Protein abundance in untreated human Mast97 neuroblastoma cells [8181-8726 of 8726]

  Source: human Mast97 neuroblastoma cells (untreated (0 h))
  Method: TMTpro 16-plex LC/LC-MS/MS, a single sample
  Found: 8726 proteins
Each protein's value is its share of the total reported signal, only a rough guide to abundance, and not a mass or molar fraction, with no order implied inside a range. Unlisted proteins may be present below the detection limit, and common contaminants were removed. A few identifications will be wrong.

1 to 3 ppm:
gene	description
ABCB5	ATP-binding cassette sub-family B member 5
ABCC5	ATP-binding cassette sub-family C member 5
ABCD1	ATP-binding cassette sub-family D member 1
ACOT8	Acyl-coenzyme A thioesterase 8
ACVR1B	Activin receptor type-1B
ACVR2B	Activin receptor type-2B
ADAM11	Disintegrin and metalloproteinase domain-containing protein 11
ADCY6	Adenylate cyclase type 6
ADIPOR1	Adiponectin receptor protein 1
ADPRH	ADP-ribosylhydrolase ARH1
ADPRHL1	[Protein ADP-ribosylarginine] hydrolase-like protein 1
AFF1	AF4/FMR2 family member 1
AIF1L	Allograft inflammatory factor 1-like
ALDH1L1	Cytosolic 10-formyltetrahydrofolate dehydrogenase
ALKBH3	Alpha-ketoglutarate-dependent dioxygenase alkB homolog 3
AMZ2	Archaemetzincin-2
ANKRD27	Ankyrin repeat domain-containing protein 27
ANO5	Anoctamin-5
ANPEP	Aminopeptidase N
ANXA3	Annexin A3
AP1G2	AP-1 complex subunit gamma-like 2
AP4B1	AP-4 complex subunit beta-1
APH1A	Gamma-secretase subunit APH-1A
AREL1	Apoptosis-resistant E3 ubiquitin protein ligase 1
ARHGAP28	Rho GTPase-activating protein 28
ARHGEF25	Rho guanine nucleotide exchange factor 25
ARID3A	AT-rich interactive domain-containing protein 3A
ARID3B	AT-rich interactive domain-containing protein 3B
ARL5B	ADP-ribosylation factor-like protein 5B
ASTE1	Single-strand DNA endonuclease ASTE1
ASTN1	Astrotactin-1
ASXL3	Putative Polycomb group protein ASXL3
ATP5MF	ATP synthase F(0) complex subunit f, mitochondrial
ATP7B	P-type Cu(+) transporter
B3GNTL1	Queuosine-tRNA galactosyltransferase
B4DUE0	Tetratricopeptide repeat protein 38
B4DV17	cDNA FLJ53209, weakly similar to Mus musculus centromere protein T (Cenpt), mRNA
B4E0U5	cDNA FLJ56707, highly similar to Serine/threonine-protein kinase VRK3
B4GALT4	Beta-1,4-galactosyltransferase 4
B7Z5Y7	cDNA FLJ53090, moderately similar to RNA-binding motif, single-stranded-interacting protein 2
B7Z664	cDNA FLJ59171, highly similar to Ran-binding protein 3
BACH1	Transcription regulator protein BACH1
BACH2	Transcription regulator protein BACH2
BCL2L2	Bcl-2-like protein 2
BET1	BET1 homolog
BLVRB	Flavin reductase (NADPH)
BLZF1	Golgin-45
BMERB1	bMERB domain-containing protein 1
BTBD8	BTB/POZ domain-containing protein 8
BTG3	Protein BTG3
C1GALT1	Glycoprotein-N-acetylgalactosamine 3-beta-galactosyltransferase 1
C1GALT1C1	C1GALT1-specific chaperone 1
C1orf43	Protein C1orf43
C3	Complement C3
CACUL1	CDK2-associated and cullin domain-containing protein 1
CADM4	Cell adhesion molecule 4
CAPN15	Calpain-15
CAPN6	Calpain-6
CARMIL3	Capping protein, Arp2/3 and myosin-I linker protein 3
CARNS1	Carnosine synthase 1
CASD1	N-acetylneuraminate (7)9-O-acetyltransferase
CASP6	Caspase-6
CBP	CBP/MOZ protein
CCDC106	Coiled-coil domain-containing protein 106
CCDC136	Coiled-coil domain-containing protein 136
CCDC184	Coiled-coil domain-containing protein 184
CCNC	Cyclin-C
CCND1	G1/S-specific cyclin-D1
CD200	OX-2 membrane glycoprotein
CDC25B	M-phase inducer phosphatase 2
CDC6	Cell division control protein 6 homolog
CDH4	Cadherin-4
CDKN1C	Cyclin-dependent kinase inhibitor 1C
CDKN2A	Cyclin-dependent kinase inhibitor 2A
CDKN2C	Cyclin-dependent kinase 4 inhibitor C
CDR2L	Cerebellar degeneration-related protein 2-like
CDYL	Chromodomain Y-like protein
CENPP	Centromere protein P
CENPS	Centromere protein S
CENPT	Centromere protein T
CENPX	Centromere protein X
CEP89	Centrosomal protein of 89 kDa
CEP95	Centrosomal protein of 95 kDa
CEPT1	Choline/ethanolaminephosphotransferase 1
CHRNA5	Neuronal acetylcholine receptor subunit alpha-5
CHST3	Carbohydrate sulfotransferase 3
CIR1	Corepressor interacting with RBPJ 1
CLK4	Dual specificity protein kinase CLK4
CNKSR3	Connector enhancer of kinase suppressor of ras 3
CNKSR3_154831451_623aa	
CNN2	Calponin-2
CNOT6L	CCR4-NOT transcription complex subunit 6-like
CNTN4	Contactin-4
COL4A1	Collagen alpha-1(IV) chain
COL6A2	Collagen alpha-2(VI) chain
COMMD6	COMM domain-containing protein 6
COQ4	Ubiquinone biosynthesis protein COQ4 homolog, mitochondrial
COX18	Cytochrome c oxidase assembly protein COX18, mitochondrial
CPTP	Ceramide-1-phosphate transfer protein
CREBZF	CREB/ATF bZIP transcription factor
CRISPLD1	Cysteine-rich secretory protein LCCL domain-containing 1
CTSH	Pro-cathepsin H
CTTNBP2	Cortactin-binding protein 2
CYBA	Cytochrome b-245 light chain
DCUN1D3	DCN1-like protein 3
DEDD	Death effector domain-containing protein
DEF8	Differentially expressed in FDCP 8 homolog
DIPK1A	Divergent protein kinase domain 1A
DKFZp686L16252	Fanconi anemia group F protein
DKFZp761O1618	Uncharacterized protein DKFZp761O1618
DNAAF9	Dynein axonemal assembly factor 9
DNAH8	Dynein axonemal heavy chain 8
DNAJC25	DnaJ homolog subfamily C member 25
DOCK9	Dedicator of cytokinesis protein 9
DPY19L3	Protein C-mannosyl-transferase DPY19L3
DUSP7	Dual specificity protein phosphatase 7
EFNA5	Ephrin-A5
EHD2	EH domain-containing protein 2
ELF1	ETS-related transcription factor Elf-1
ELF2	ETS-related transcription factor Elf-2
ELFN1	Protein ELFN1
ELOVL5	Elongation of very long chain fatty acids protein
EME1	Structure-specific endonuclease subunit EME1
ENC1	Ectoderm-neural cortex protein 1
ENTPD6	Ectonucleoside triphosphate diphosphohydrolase 6
ENTR1	Endosome-associated-trafficking regulator 1
EPG5	Ectopic P granules protein 5 homolog
EPS8	Epidermal growth factor receptor kinase substrate 8
ERGIC2	Endoplasmic reticulum-Golgi intermediate compartment protein 2
ERN1	Serine/threonine-protein kinase/endoribonuclease IRE1
ETNK2	Ethanolamine kinase 2
ETV3	ETS translocation variant 3
EXT1	Exostosin-1
F10	Coagulation factor X
FAAH	Fatty-acid amide hydrolase 1
FAM133B	Protein FAM133B
FAM234B	Protein FAM234B
FAM76A	Protein FAM76A
FANCE	Fanconi anemia group E protein
FBN2	Fibrillin-2
FBXL15	F-box/LRR-repeat protein 15
FBXL3	F-box/LRR-repeat protein 3
FBXL4	F-box/LRR-repeat protein 4
FBXO21	F-box only protein 21
FBXO9	F-box only protein 9
FBXW11	F-box/WD repeat-containing protein 11
FBXW4	F-box/WD repeat-containing protein 4
FGD5	FYVE, RhoGEF and PH domain-containing protein 5
FGFR1	Fibroblast growth factor receptor 1
FJX1	Four-jointed box protein 1
FLJ00110	FLJ00110 protein
FMNL1	Formin-like protein 1
FOXP4	Forkhead box protein P4
FRMD6	FERM domain-containing protein 6
FUT11	GDP-fucose protein O-fucosyltransferase 4
FZR1	Fizzy-related protein homolog
GABBR1	Gamma-aminobutyric acid type B receptor subunit 1
GABRA2	Gamma-aminobutyric acid receptor subunit alpha-2
GABRB1	Gamma-aminobutyric acid receptor subunit beta-1
GAREM1	GRB2-associated and regulator of MAPK protein 1
GARRE1	Granule associated Rac and RHOG effector protein 1
GAS6	Growth arrest-specific protein 6
GGNBP2	Gametogenetin-binding protein 2
GLI4	Zinc finger protein GLI4
GLYCTK	Glycerate kinase
GNB5	Guanine nucleotide-binding protein subunit beta-5
GPATCH2	G patch domain-containing protein 2
GPBP1L1	Vasculin-like protein 1
GPR155	Lysosomal cholesterol signaling protein
GPS2	G protein pathway suppressor 2
GPSM2	G-protein-signaling modulator 2
GZF1	GDNF-inducible zinc finger protein 1
H7C417	Mitochondrial 18 kDa protein
HABP2	Factor VII-activating protease
HAND1	Heart- and neural crest derivatives-expressed protein 1
HEG1	Protein HEG homolog 1
HLA-C	HLA class I histocompatibility antigen, C alpha chain
HOXD13	Homeobox protein Hox-D13
HOXD4	Homeobox protein Hox-D4
HPS6	BLOC-2 complex member HPS6
HS6ST3	Heparan-sulfate 6-O-sulfotransferase 3
HSPBAP1	HSPB1-associated protein 1
HYLS1	Centriolar and ciliogenesis-associated protein HYLS1
IDS	Iduronate 2-sulfatase
IFRD2	Interferon-related developmental regulator 2
ING3	Inhibitor of growth protein 3
IRF6	Interferon regulatory factor 6
IRX2	Iroquois-class homeodomain protein IRX-2
ITGB1BP1	Integrin beta-1-binding protein 1
ITGB3BP	Centromere protein R
ITPKC	Inositol-trisphosphate 3-kinase C
JADE2	E3 ubiquitin-protein ligase Jade-2
JPH3	Junctophilin-3
KAT2B	Histone acetyltransferase KAT2B
KCNH1	Voltage-gated delayed rectifier potassium channel KCNH1
KCNQ2	Potassium voltage-gated channel subfamily KQT member 2
KIAA0930	Uncharacterized protein KIAA0930
KLF13	Krueppel-like factor 13
KLF3	Krueppel-like factor 3
KLHL12	Kelch-like protein 12
KLHL26	Kelch-like protein 26
KPTN	KICSTOR complex protein kaptin
LAMA1	Laminin subunit alpha-1
LETMD1	LETM1 domain-containing protein 1
LIN52	Protein lin-52 homolog
LIN7B	Protein lin-7 homolog B
LIPE	Hormone-sensitive lipase
LLPH	Protein LLP homolog
LMAN2L	VIP36-like protein
LMO3	LIM domain only protein 3
LPCAT4	Lysophospholipid acyltransferase LPCAT4
LRP12	Low-density lipoprotein receptor-related protein 12
LRRC14	Leucine-rich repeat-containing protein 14
LUM	Lumican
LYSMD1	LysM and putative peptidoglycan-binding domain-containing protein 1
LYST	Lysosomal-trafficking regulator
MACIR	Macrophage immunometabolism regulator
MACROD2	ADP-ribose glycohydrolase MACROD2
MAP3K12	Mitogen-activated protein kinase kinase kinase 12
MARCHF5	E3 ubiquitin-protein ligase MARCHF5
MARCHF6	E3 ubiquitin-protein ligase MARCHF6
MDM2	E3 ubiquitin-protein ligase Mdm2
MEGF6	Multiple epidermal growth factor-like domains protein 6
MFSD5	Molybdate-anion transporter
MFSD9	Major facilitator superfamily domain-containing protein 9
MGAT1	Alpha-1,3-mannosyl-glycoprotein 2-beta-N-acetylglucosaminyltransferase
MIIP	Migration and invasion-inhibitory protein
MITD1	MIT domain-containing protein 1
MLF1	Myeloid leukemia factor 1
MPZL1	Myelin protein zero-like protein 1
MRGBP	MRG/MORF4L-binding protein
MRPS14	Small ribosomal subunit protein uS14m
MRPS21	Small ribosomal subunit protein bS21m
MTHFD2L	Bifunctional methylenetetrahydrofolate dehydrogenase/cyclohydrolase 2, mitochondrial
MTRF1	Peptide chain release factor 1, mitochondrial
MTSS1	Protein MTSS 1
MYC	Myc proto-oncogene protein
MYT1L	Myelin transcription factor 1-like protein
NADSYN1	Glutamine-dependent NAD(+) synthetase
NAP1L5	Nucleosome assembly protein 1-like 5
NAT8L	N-acetylaspartate synthetase
ND1	NADH-ubiquinone oxidoreductase chain 1
NDRG2	Protein NDRG2
NECAP2	Adaptin ear-binding coat-associated protein 2
NECTIN1	Nectin-1
NEK6	Serine/threonine-protein kinase Nek6
NETO2	Neuropilin and tolloid-like protein 2
NHEJ1	Non-homologous end-joining factor 1
NHSL3	NHS-like protein 3
NIPSNAP3A	Protein NipSnap homolog 3A
NLRX1	NLR family member X1
NMNAT2	Nicotinamide/nicotinic acid mononucleotide adenylyltransferase 2
NMT2	Glycylpeptide N-tetradecanoyltransferase 2
NOCT_139936976_484aa	
NOL3	Nucleolar protein 3
NOPCHAP1	NOP protein chaperone 1
NPEPL1	Probable aminopeptidase NPEPL1
NPHP4	Nephrocystin-4
NPRL3	GATOR1 complex protein NPRL3
NSUN3	tRNA (cytosine(34)-C(5))-methyltransferase, mitochondrial
NUDT14	Uridine diphosphate glucose pyrophosphatase NUDT14
NUDT6	Nucleoside diphosphate-linked moiety X motif 6
NUS1	Dehydrodolichyl diphosphate synthase complex subunit NUS1
OGG1	N-glycosylase/DNA lyase
OIP5	Protein Mis18-beta
OLFM1	Noelin
OPLAH	5-oxoprolinase
OSBP2	Oxysterol-binding protein 2
OVCA2	Esterase OVCA2
P4HTM	Transmembrane prolyl 4-hydroxylase
PABIR1	PPP2R1A-PPP2R2A-interacting phosphatase regulator 1
PAG1	Phosphoprotein associated with glycosphingolipid-enriched microdomains 1
PAIP2B	Polyadenylate-binding protein-interacting protein 2B
PCDH11X	Protocadherin-11 X-linked
PCDHGA12	Protocadherin gamma-A12
PCDHGA3	Protocadherin gamma-A3
PCDHGA7	Protocadherin gamma-A7
PCDHGB1	Protocadherin gamma-B1
PCDHGB6	Protocadherin gamma-B6
PCGF1	Polycomb group RING finger protein 1
PCMTD1	Protein-L-isoaspartate O-methyltransferase domain-containing protein 1
PCTP	Phosphatidylcholine transfer protein
PDE4C	3',5'-cyclic-AMP phosphodiesterase 4C
PEX12	Peroxisome assembly protein 12
PEX13	Peroxisomal membrane protein PEX13
PHETA1	Sesquipedalian-1
PIAS1	E3 SUMO-protein ligase PIAS1
PIAS4	E3 SUMO-protein ligase PIAS4
PKIA	cAMP-dependent protein kinase inhibitor alpha
PLA2G6	85/88 kDa calcium-independent phospholipase A2
PLCL2	Inactive phospholipase C-like protein 2
PLD5	Inactive phospholipase D5
PLEKHA2	Pleckstrin homology domain-containing family A member 2
PLPP7	Inactive phospholipid phosphatase 7
PLPPR4	Phospholipid phosphatase-related protein type 4
PLXND1	Plexin-D1
PNMA3	Paraneoplastic antigen Ma3
PNPLA4	Patatin-like phospholipase domain-containing protein 4
POLK	DNA polymerase kappa
PPP1R16B	Protein phosphatase 1 regulatory inhibitor subunit 16B
PPTC7	Protein phosphatase PTC7 homolog
PRKD3	Serine/threonine-protein kinase D3
PRX	Periaxin
PSD	PH and SEC7 domain-containing protein 1
PSMG4	Proteasome assembly chaperone 4
PTOV1	Prostate tumor-overexpressed gene 1 protein
PTPRO	Receptor-type tyrosine-protein phosphatase O
PTRH1	Peptidyl-tRNA hydrolase
PTS	6-pyruvoyl tetrahydrobiopterin synthase
PUS10	tRNA pseudouridine synthase Pus10
PXMP2	Peroxisomal membrane protein 2
Q8N2N5	cDNA FLJ90097 fis, clone HEMBA1005929, weakly similar to H.sapiens serine/threonine protein kinase EMK
R3HCC1L	Coiled-coil domain-containing protein R3HCC1L
RAB31	Ras-related protein Rab-31
RANGRF	Ran guanine nucleotide release factor
RAPGEF3	Rap guanine nucleotide exchange factor 3
RCAN1	Calcipressin-1
RCBTB1	RCC1 and BTB domain-containing protein 1
RECK	Reversion-inducing cysteine-rich protein with Kazal motifs
REEP6	Receptor expression-enhancing protein 6
RENBP	N-acylglucosamine 2-epimerase
RFX2	DNA-binding protein RFX2
RHBDD3	Rhomboid domain-containing protein 3
RND3	Rho-related GTP-binding protein RhoE
RNF111	E3 ubiquitin-protein ligase Arkadia
RNF146	E3 ubiquitin-protein ligase RNF146
RNF167	E3 ubiquitin-protein ligase RNF167
RNF41	E3 ubiquitin-protein ligase NRDP1
RNF5	E3 ubiquitin-protein ligase RNF5
RNF8	E3 ubiquitin-protein ligase RNF8
RORB	Nuclear receptor ROR-beta
RPP21	Ribonuclease P protein subunit p21
RPP25L	Ribonuclease P protein subunit p25-like protein
RPS6KC1	Ribosomal protein S6 kinase delta-1
RRAS	Ras-related protein R-Ras
SAMD4A	Protein Smaug homolog 1
SAV1	Protein salvador homolog 1
SCARF2	Scavenger receptor class F member 2
SCYL3	Protein-associating with the carboxyl-terminal domain of ezrin
SEC14L2	SEC14-like protein 2
SEMA4G	Semaphorin-4G
SERPINB1	Leukocyte elastase inhibitor
SERPINB9	Serpin B9
SERPINI1	Neuroserpin
SESN1	Sestrin-1
SFMBT1	Scm-like with four MBT domains protein 1
SFR1	Swi5-dependent recombination DNA repair protein 1 homolog
SGCB	Beta-sarcoglycan
SH3D19	SH3 domain-containing protein 19
SH3RF1	E3 ubiquitin-protein ligase SH3RF1
SHANK1	SH3 and multiple ankyrin repeat domains protein 1
SHC2	SHC-transforming protein 2
SLC15A4	Solute carrier family 15 member 4
SLC1A2	Amino acid transporter
SLC20A2	Sodium-dependent phosphate transporter 2
SLC30A5	Proton-coupled zinc antiporter SLC30A5
SLC4A10	Sodium-driven chloride bicarbonate exchanger
SLC8A3	Sodium/calcium exchanger 3
SLCO3A1	Solute carrier organic anion transporter family member 3A1
SMPD2	Sphingomyelin phosphodiesterase 2
SMURF1	E3 ubiquitin-protein ligase SMURF1
SNX13	Sorting nexin-13
SNX19	Sorting nexin-19
SOX12	Transcription factor SOX-12
SOX5	Transcription factor SOX-5
SPIN3	Spindlin-3
SREBF1	Sterol regulatory element-binding protein 1
SRRM4	Serine/arginine repetitive matrix protein 4
SS18L1	Calcium-responsive transactivator
SSBP2	Single-stranded DNA-binding protein 2
SSBP4	Single-stranded DNA-binding protein 4
SSH1	Protein phosphatase Slingshot homolog 1
STARD10	START domain-containing protein 10
STEAP3	Metalloreductase STEAP3
STIL	SCL-interrupting locus protein
STK32C	Serine/threonine-protein kinase 32C
STK33	Serine/threonine-protein kinase 33
STOX2	Storkhead-box protein 2
SUGCT	Succinyl-CoA:glutarate CoA-transferase
SYNGR3	Synaptogyrin-3
TADA2B	Transcriptional adapter 2-beta
TAF1A	TATA box-binding protein-associated factor RNA polymerase I subunit A
TBC1D7	TBC1 domain family member 7
TCEAL8	Transcription elongation factor A protein-like 8
TCEANC2	Transcription elongation factor A N-terminal and central domain-containing protein 2
TDRD7	Tudor domain-containing protein 7
TET3	Methylcytosine dioxygenase TET3
THAP4	Peroxynitrite isomerase THAP4
THBS3	Thrombospondin-3
TIGD2	Tigger transposable element-derived protein 2
TIMM17A	Mitochondrial import inner membrane translocase subunit Tim17-A
TMCO6	Transmembrane and coiled-coil domain-containing protein 6
TMEFF1	Tomoregulin-1
TMEM115	Transmembrane protein 115
TMEM260	Protein O-mannosyl-transferase TMEM260
TMEM268	Transmembrane protein 268
TMEM59	Transmembrane protein 59
TMT1A	Thiol S-methyltransferase TMT1A
TMTC1	Protein O-mannosyl-transferase TMTC1
TMTC2	Protein O-mannosyl-transferase TMTC2
TNFAIP8	Tumor necrosis factor alpha-induced protein 8
TNFAIP8L1	Tumor necrosis factor alpha-induced protein 8-like protein 1
TOPORS	E3 ubiquitin-protein ligase Topors
TPRKB	EKC/KEOPS complex subunit TPRKB
TPRN	Taperin
TRADD	Tumor necrosis factor receptor type 1-associated DEATH domain protein
TRAF3	TNF receptor-associated factor 3
TRAPPC5	Trafficking protein particle complex subunit 5
TREX1	Three-prime repair exonuclease 1
TRIM26	Tripartite motif-containing protein 26
TRIT1	tRNA dimethylallyltransferase
TSHZ1	Teashirt homolog 1
TSHZ2	Teashirt homolog 2
TSNARE1	t-SNARE domain-containing protein 1
TSPAN7	Tetraspanin-7
TTC31	Tetratricopeptide repeat protein 31
TTC9	Tetratricopeptide repeat protein 9A
TTC9B	Tetratricopeptide repeat protein 9B
TTC9C	Tetratricopeptide repeat protein 9C
TTPAL	Alpha-tocopherol transfer protein-like
TULP3	Tubby-related protein 3
TWIST1	Twist-related protein 1
TXNDC16	Thioredoxin domain-containing protein 16
TYW5	tRNA wybutosine-synthesizing protein 5
UBAP1	Ubiquitin-associated protein 1
UBE2J2	Ubiquitin-conjugating enzyme E2 J2
UBP1	Upstream-binding protein 1
UBXN8	UBX domain-containing protein 8
uc001skk.3	Homo sapiens nucleic acid binding protein 2 (NABP2), mRNA.
UGT8	2-hydroxyacylsphingosine 1-beta-galactosyltransferase
UNC13D	Protein unc-13 homolog D
USP35	Ubiquitin carboxyl-terminal hydrolase 35
UTRN	Utrophin
UVSSA	UV-stimulated scaffold protein A
VAX2	Ventral anterior homeobox 2
VCPKMT	Protein N-lysine methyltransferase METTL21D
VMA12	Vacuolar ATPase assembly protein VMA12
VPS26C	Vacuolar protein sorting-associated protein 26C
VRK3	Serine/threonine-protein kinase VRK3
WDR20	WD repeat-containing protein 20
WWC1	Protein KIBRA
WWC3	Protein WWC3
WWOX	WW domain-containing oxidoreductase
XIRP2	Xin actin-binding repeat-containing protein 2
XKR7	XK-related protein 7
YAF2	YY1-associated factor 2
YAP1	Transcriptional coactivator YAP1
YBEY	Endoribonuclease YbeY
YIF1A	Protein YIF1A
YOD1	Ubiquitin thioesterase OTU1
ZBTB2	Zinc finger and BTB domain-containing protein 2
ZBTB26	Zinc finger and BTB domain-containing protein 26
ZBTB3	Zinc finger and BTB domain-containing protein 3
ZBTB43	Zinc finger and BTB domain-containing protein 43
ZBTB44	Zinc finger and BTB domain-containing protein 44
ZBTB9	Zinc finger and BTB domain-containing protein 9
ZC3H10	Zinc finger CCCH domain-containing protein 10
ZCCHC14	Zinc finger CCHC domain-containing protein 14
ZCCHC4	rRNA N(6)-adenosine-methyltransferase ZCCHC4
ZCCHC9	Zinc finger CCHC domain-containing protein 9
ZDHHC6	Palmitoyltransferase ZDHHC6
ZER1	Protein zer-1 homolog
ZFAT	Zinc finger protein ZFAT
ZFP3	Zinc finger protein 3 homolog
ZFYVE21	Zinc finger FYVE domain-containing protein 21
ZIK1	Zinc finger protein interacting with ribonucleoprotein K
ZMYM5	Zinc finger MYM-type protein 5
ZNF142	Zinc finger protein 142
ZNF146	Zinc finger protein OZF
ZNF174	Zinc finger protein 174
ZNF236	Zinc finger protein 236
ZNF239	Zinc finger protein 239
ZNF26	Zinc finger protein 26
ZNF260	Zinc finger protein 260
ZNF273	Zinc finger protein 273
ZNF324	Zinc finger protein 324A
ZNF335	Zinc finger protein 335
ZNF385D	Zinc finger protein 385D
ZNF445	Zinc finger protein 445
ZNF483	Zinc finger protein 483
ZNF486	Zinc finger protein 486
ZNF506	Zinc finger protein 506
ZNF521	Zinc finger protein 521
ZNF550	Zinc finger protein 550
ZNF564	Zinc finger protein 564
ZNF597	Zinc finger protein 597
ZNF627	Zinc finger protein 627
ZNF660	Zinc finger protein 660
ZNF670	Zinc finger protein 670
ZNF697	Zinc finger protein 697
ZNF704	Zinc finger protein 704
ZNF713	Zinc finger protein 713
ZNF74	Zinc finger protein 74
ZNF773	Zinc finger protein 773
ZNF814	Zinc finger protein 814
ZSCAN2	Zinc finger and SCAN domain-containing protein 2

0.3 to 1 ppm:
gene	name
ADSS1	Adenylosuccinate synthetase isozyme 1
ASCL1	Achaete-scute homolog 1
C14orf93	Uncharacterized protein C14orf93
C4A	Complement C4-A
CAGH3	CAGH3
CCNQ	Cyclin-Q
CES2	Cocaine esterase
CHRNB2	Neuronal acetylcholine receptor subunit beta-2
CYP7B1	Cytochrome P450 7B1
DIPK2A	Divergent protein kinase domain 2A
EEIG2	EEIG family member 2
EP400P1	Putative EP400-like protein
ERVK3-1	Endogenous retrovirus group K3 member 1
FAT4	Protocadherin Fat 4
FBLIM1	Filamin-binding LIM protein 1
FBXO46	F-box only protein 46
FMN1	Formin-1
HECA	Headcase protein homolog
HMGXB3	HMG domain-containing protein 3
HROB	Homologous recombination OB-fold protein
KDM4D	Lysine-specific demethylase 4D
L3MBTL4	Lethal(3)malignant brain tumor-like protein 4
LBH	Protein LBH
LGALSL	Galectin-related protein
LHPP	Phospholysine phosphohistidine inorganic pyrophosphate phosphatase
LRIG2	Leucine-rich repeats and immunoglobulin-like domains protein 2
LRP4	Low-density lipoprotein receptor-related protein 4
MRPL54	Large ribosomal subunit protein mL54
MYPOP	Myb-related transcription factor, partner of profilin
NYAP2	Neuronal tyrosine-phosphorylated phosphoinositide-3-kinase adapter 2
O75271	R31237_1
PMS2CL	Protein PMS2CL
PPRC1	Peroxisome proliferator-activated receptor gamma coactivator-related protein 1
PRKD1	Serine/threonine-protein kinase D1
PTTG2	Securin-2
PYGO2	Pygopus homolog 2
RAB29	Ras-related protein Rab-7L1
RFLNB	Refilin-B
RGP1	RAB6A-GEF complex partner protein 2
RNF157	E3 ubiquitin ligase RNF157
SGSM2	Small G protein signaling modulator 2
SMIM13	Small integral membrane protein 13
SPRY2	Protein sprouty homolog 2
TDRP	Testis development-related protein
TLX3	T-cell leukemia homeobox protein 3
TNK2	Activated CDC42 kinase 1
WRAP73	WD repeat-containing protein WRAP73
ZNF414	Zinc finger protein 414
ZNF605	Zinc finger protein 605
ZNF711	Zinc finger protein 711